== Nucleolar complex protein 3 homolog (A8K905), Homo sapiens ==

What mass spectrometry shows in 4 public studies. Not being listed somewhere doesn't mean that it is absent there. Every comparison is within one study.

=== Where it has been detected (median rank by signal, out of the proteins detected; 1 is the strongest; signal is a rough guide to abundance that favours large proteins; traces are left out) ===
- T2 cells — #480 of 4700 (1 study)
- craniopharyngioma — #2500 of 5300 (1 study)
- coronary artery smooth muscle cells — #2500 of 4000 (1 study)

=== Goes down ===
- human gingival fibroblasts cultured in vitro | HSV-1 infection 36 h vs 0 h | 1.6-fold (n=3)